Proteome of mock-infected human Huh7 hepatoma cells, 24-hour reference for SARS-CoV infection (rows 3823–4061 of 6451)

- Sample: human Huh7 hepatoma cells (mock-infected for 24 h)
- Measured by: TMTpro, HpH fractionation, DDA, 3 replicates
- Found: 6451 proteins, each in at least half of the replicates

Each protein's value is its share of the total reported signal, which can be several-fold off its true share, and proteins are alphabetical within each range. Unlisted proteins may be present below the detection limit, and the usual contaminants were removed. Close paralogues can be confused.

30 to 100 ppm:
Acetoacetyl-CoA synthetase (AACS); L-aminoadipate-semialdehyde dehydrogenase-phosphopantetheinyl transferase (AASDHPPT); Ankyrin repeat domain-containing protein 46 (ANKRD46); Rho guanine nucleotide exchange factor 11 (ARHGEF11); Bcl-2-like protein 1 (BCL2L1); Uncharacterized protein C2orf72 (C2orf72); Ceramide synthase 1 (CERS1); Coronin-7 (CORO7); Alpha-catulin (CTNNAL1); Homeobox protein cut-like 1 (CUX1); Dynactin subunit 6 (DCTN6); Deoxyguanosine kinase, mitochondrial (DGUOK); Dihydropyrimidine dehydrogenase [NADP(+)] (DPYD); Gap junction beta-1 protein (GJB1); Glycolipid transfer protein domain-containing protein 2 (GLTPD2); Kinesin-like protein KIF3B (KIF3B); Protein MAK16 homolog (MAK16); Midkine (MDK); E3 ubiquitin-protein ligase MGRN1 (MGRN1); Mesoderm induction early response protein 1 (MIER1); Bifunctional heparan sulfate N-deacetylase/N-sulfotransferase 1 (NDST1); Oxysterol-binding protein-related protein 11 (OSBPL11); Ubiquitin thioesterase otulin (OTULIN); Peroxisomal ATPase PEX1 (PEX1); Prefoldin subunit 1 (PFDN1); Rab11 family-interacting protein 5 (RAB11FIP5); Ribosomal biogenesis factor (RBIS); Regucalcin (RGN); Ribosome production factor 1 (RPF1); Active regulator of SIRT1 (RPS19BP1).
Rhotekin (RTKN); Splicing regulator SDE2 (SDE2); Sorting nexin-30 (SNX30); Proto-oncogene tyrosine-protein kinase Src (SRC); Protein phosphatase Slingshot homolog 3 (SSH3); Striatin (STRN); Synaptopodin (SYNPO); Transmembrane protein 11, mitochondrial (TMEM11); TOX high mobility group box family member 4 (TOX4); Ubinuclein-2 (UBN2); Cytochrome b-c1 complex subunit 6, mitochondrial (UQCRH); Intermembrane lipid transfer protein VPS13C (VPS13C); Tryptophan--tRNA ligase, mitochondrial (WARS2); Zinc finger CCCH-type with G patch domain-containing protein (ZGPAT).

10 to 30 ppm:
Protein AAR2 homolog (AAR2); BRISC complex subunit Abraxas 2 (ABRAXAS2); Adenylate cyclase type 6 (ADCY6); N(4)-(beta-N-acetylglucosaminyl)-L-asparaginase (AGA); 1-acyl-sn-glycerol-3-phosphate acyltransferase epsilon (AGPAT5); Alanine--glyoxylate aminotransferase 2, mitochondrial (AGXT2); LIM domain-containing protein ajuba (AJUBA); Delta-aminolevulinic acid dehydratase (ALAD); Dolichyl pyrophosphate Man9GlcNAc2 alpha-1,3-glucosyltransferase (ALG6); Ankyrin-2 (ANK2); Arginine and glutamate-rich protein 1 (ARGLU1); Rho guanine nucleotide exchange factor 7 (ARHGEF7); AT-rich interactive domain-containing protein 4B (ARID4B); Ubiquitin-like protein ATG12 (ATG12); Renin receptor (ATP6AP2); Aurora kinase A (AURKA); BRISC and BRCA1-A complex member 1 (BABAM1); Branched-chain alpha-ketoacid dehydrogenase kinase (BCKDK); B-cell CLL/lymphoma 7 protein family member B (BCL7B); Biogenesis of lysosome-related organelles complex 1 subunit 3 (BLOC1S3); Bromodomain-containing protein 1 (BRD1); Protein BUD31 homolog (BUD31); Uncharacterized protein C3orf38 (C3orf38); Calcineurin-binding protein cabin-1 (CABIN1); Probable cysteine--tRNA ligase, mitochondrial (CARS2).
Cell division cycle-associated protein 3 (CDCA3); Cyclin-dependent kinase 11B (CDK11B); Threonylcarbamoyladenosine tRNA methylthiotransferase (CDKAL1); Centromere protein F (CENPF); Complement factor I (CFI); Chromodomain-helicase-DNA-binding protein 7 (CHD7); Methylosome subunit pICln (CLNS1A); CCR4-NOT transcription complex subunit 7 (CNOT7); Protein canopy homolog 4 (CNPY4); Ubiquinone biosynthesis O-methyltransferase, mitochondrial (COQ3); Cytochrome c oxidase subunit 7A2, mitochondrial (COX7A2); CTD small phosphatase-like protein 2 (CTDSPL2); Derlin-1 (DERL1); Diacylglycerol O-acyltransferase 1 (DGAT1); Deoxyhypusine synthase (DHPS); Short-chain dehydrogenase/reductase 3 (DHRS3); Distal membrane-arm assembly complex protein 2 (DMAC2); Deoxynucleotidyltransferase terminal-interacting protein 1 (DNTTIP1); Diphthine methyl ester synthase (DPH5); Kinetochore-associated protein DSN1 homolog (DSN1); Dystrobrevin alpha (DTNA); tRNA-dihydrouridine(20) synthase [NAD(P)+]-like (DUS2); Elongation factor-like GTPase 1 (EFL1); Eukaryotic translation initiation factor 2-alpha kinase 3 (EIF2AK3); Gamma-enolase (ENO2).
Alpha-endosulfine (ENSA); Histone acetyltransferase p300 (EP300); Exostosin-like 2 (EXTL2); Protein FAM114A2 (FAM114A2); Glycosaminoglycan xylosylkinase (FAM20B); Protein FAM32A (FAM32A); NADPH:adrenodoxin oxidoreductase, mitochondrial (FDXR); Mitochondrial fission 1 protein (FIS1); Growth arrest-specific protein 2 (GAS2); Guanine deaminase (GDA); Gem-associated protein 8 (GEMIN8); Glomulin (GLMN); Guanine nucleotide-binding protein G(I)/G(S)/G(T) subunit beta-2 (GNB2); Gelsolin (GSN); High mobility group protein 20A (HMG20A); Hepatocyte nuclear factor 1-alpha (HNF1A); Heterogeneous nuclear ribonucleoprotein C-like 1 (HNRNPCL1); Immunoglobulin superfamily member 3 (IGSF3); Inositol hexakisphosphate kinase 1 (IP6K1); Kelch-like ECH-associated protein 1 (KEAP1); Kinesin-like protein KIF16B (KIF16B); Glutathione S-transferase LANCL1 (LANCL1); Lipoyl synthase, mitochondrial (LIAS); Phosphatidate phosphatase LPIN2 (LPIN2); Core histone macro-H2A.2 (MACROH2A2).
Beta-mannosidase (MANBA); Glycoprotein endo-alpha-1,2-mannosidase (MANEA); Acyl-coenzyme A thioesterase MBLAC2 (MBLAC2); Malonyl-CoA-acyl carrier protein transacylase, mitochondrial (MCAT); Mediator of RNA polymerase II transcription subunit 1 (MED1); Mediator of RNA polymerase II transcription subunit 12 (MED12); Mediator of RNA polymerase II transcription subunit 18 (MED18); tRNA (guanine-N(7)-)-methyltransferase (METTL1); RNA N(6)-adenosine-methyltransferase METTL16 (METTL16); Mitochondrial fission factor (MFF); Alpha-1,3-mannosyl-glycoprotein 4-beta-N-acetylglucosaminyltransferase B (MGAT4B); Calcium uptake protein 1, mitochondrial (MICU1); DNA-3-methyladenine glycosylase (MPG); Mannose-6-phosphate isomerase (MPI); Myelin protein zero-like protein 2 (MPZL2); Large ribosomal subunit protein uL14m (MRPL14); Large ribosomal subunit protein uL2m (MRPL2); Large ribosomal subunit protein mL51 (MRPL51); Small ribosomal subunit protein uS11m (MRPS11); Myotubularin (MTM1); N-alpha-acetyltransferase 35, NatC auxiliary subunit (NAA35); Nucleus accumbens-associated protein 1 (NACC1); NCK-interacting protein with SH3 domain (NCKIPSD); NADH dehydrogenase [ubiquinone] 1 alpha subcomplex subunit 5 (NDUFA5); Protein arginine methyltransferase NDUFAF7, mitochondrial (NDUFAF7).
Serine/threonine-protein kinase Nek7 (NEK7); Merlin (NF2); Nuclear factor related to kappa-B-binding protein (NFRKB); Nuclear transcription factor Y subunit gamma (NFYC); Protein NipSnap homolog 2 (NIPSNAP2); NEDD8 ultimate buster 1 (NUB1); Diphosphoinositol polyphosphate phosphohydrolase 2 (NUDT4); Oligosaccharyltransferase complex subunit OSTC (OSTC); Prolyl 3-hydroxylase 3 (P3H3); Phosphofurin acidic cluster sorting protein 1 (PACS1); POZ-, AT hook-, and zinc finger-containing protein 1 (PATZ1); Protein PAXX (PAXX); Chronophin (PDXP); PDZ domain-containing protein 11 (PDZD11); Prefoldin subunit 5 (PFDN5); Phosphatidylinositol transfer protein alpha isoform (PITPNA); Plexin-A1 (PLXNA1); DNA polymerase alpha subunit B (POLA2); DNA polymerase subunit gamma-1 (POLG); Protein phosphatase 1F (PPM1F); Protein phosphatase 1 regulatory subunit 14A (PPP1R14A); Protein arginine N-methyltransferase 3 (PRMT3); Protein PRRC2B (PRRC2B); Pseudouridine-5'-phosphatase (PUDP); Prenylated Rab acceptor protein 1 (RABAC1).
Rab5 GDP/GTP exchange factor (RABGEF1); Cell cycle checkpoint protein RAD1 (RAD1); RNA-binding protein 5 (RBM5); Retinol dehydrogenase 10 (RDH10); Receptor expression-enhancing protein 3 (REEP3); Receptor expression-enhancing protein 4 (REEP4); Man(5)GlcNAc(2)-PP-dolichol translocation protein RFT1 (RFT1); Regulator of MON1-CCZ1 complex (RMC1); Ribonuclease H2 subunit A (RNASEH2A); Replication protein A 14 kDa subunit (RPA3); Ribosomal protein eL42-like (RPL36AL); Lysine-specific demethylase 9 (RSBN1); SAP30-binding protein (SAP30BP); Secretory carrier-associated membrane protein 1 (SCAMP1); Sterol regulatory element-binding protein cleavage-activating protein (SCAP); Sex comb on midleg-like protein 2 (SCML2); SEC14-like protein 1 (SEC14L1); Plasma serine protease inhibitor (SERPINA5); Vesicle transport protein SFT2C (SFT2D3); Signal-induced proliferation-associated 1-like protein 1 (SIPA1L1); S-phase kinase-associated protein 2 (SKP2); Monocarboxylate transporter 2 (SLC16A7); Thiamine transporter 2 (SLC19A3); Mitochondrial glutamate carrier 2 (SLC25A18); Sulfate anion transporter 1 (SLC26A1).
Long-chain fatty acid transport protein 2 (SLC27A2); Equilibrative nucleoside transporter 1 (SLC29A1); Proton-coupled zinc antiporter SLC30A9, mitochondrial (SLC30A9); Mothers against decapentaplegic homolog 5 (SMAD5); Protein-lysine N-trimethyltransferase SMYD5 (SMYD5); Sorting nexin-33 (SNX33); Sorting nexin-7 (SNX7); Signal peptidase complex subunit 1 (SPCS1); Signal transducing adapter molecule 2 (STAM2); START domain-containing protein 10 (STARD10); Synaptojanin-2 (SYNJ2); Synaptophysin-like protein 1 (SYPL1); Serine/threonine-protein kinase TAO1 (TAOK1); TBC1 domain family member 10A (TBC1D10A); Acyl-coenzyme A thioesterase THEM4 (THEM4); Protein kish-B (TMEM167B); Transmembrane protein 181 (TMEM181); Transmembrane protein 59 (TMEM59); Transmembrane and ubiquitin-like domain-containing protein 1 (TMUB1); Transmembrane and ubiquitin-like domain-containing protein 2 (TMUB2); Transportin-2 (TNPO2); DNA topoisomerase 2-binding protein 1 (TOPBP1); Tripartite motif-containing protein 26 (TRIM26); E3 ubiquitin-protein ligase TRIM32 (TRIM32); Mitochondrial tRNA-specific 2-thiouridylase 1 (TRMU).
Translocator protein (TSPO); Tetratricopeptide repeat protein 4 (TTC4); Ubiquitin-conjugating enzyme E2 G1 (UBE2G1); Protein unc-119 homolog B (UNC119B); Ubiquinol-cytochrome c reductase complex assembly factor 1 (UQCC1); Unhealthy ribosome biogenesis protein 2 homolog (URB2); Ubiquitin carboxyl-terminal hydrolase 11 (USP11); Ubiquitin carboxyl-terminal hydrolase 27 (USP27X); Ubiquitin carboxyl-terminal hydrolase 48 (USP48); Vezatin (VEZT); Syndetin (VPS50); WD repeat and FYVE domain-containing protein 1 (WDFY1); tRNA (34-2'-O)-methyltransferase regulator WDR6 (WDR6); Xyloside xylosyltransferase 1 (XXYLT1); Splicing factor YJU2 (YJU2); Zinc finger protein ZFPM1 (ZFPM1); Zinc finger protein 148 (ZNF148); E3 SUMO-protein ligase ZNF451 (ZNF451); Zinc finger protein 830 (ZNF830); Protein zwilch homolog (ZWILCH).